**Cupriavidus metallidurans Peptidyl-prolyl cis-trans isomerase (Rmet_1868)**

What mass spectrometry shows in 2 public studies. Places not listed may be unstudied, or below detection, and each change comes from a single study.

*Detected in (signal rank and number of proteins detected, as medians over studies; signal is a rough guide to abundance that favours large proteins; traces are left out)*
cultured cells — #570 of 1900 (2 studies, 300 to 830)

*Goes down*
copper (5 days) vs untreated, in Cupriavidus metallidurans CH34 cells in mineral water: 2x (n=3)
copper ions (2 days) vs untreated, in Cupriavidus metallidurans CH34 cells in mineral water: 3x (n=3)
copper ions (3 days) vs untreated, in Cupriavidus metallidurans CH34 cells in mineral water: 6.1x (n=3)
copper ions (4 days) vs untreated, in Cupriavidus metallidurans CH34 cells in mineral water: 7.5x (n=3)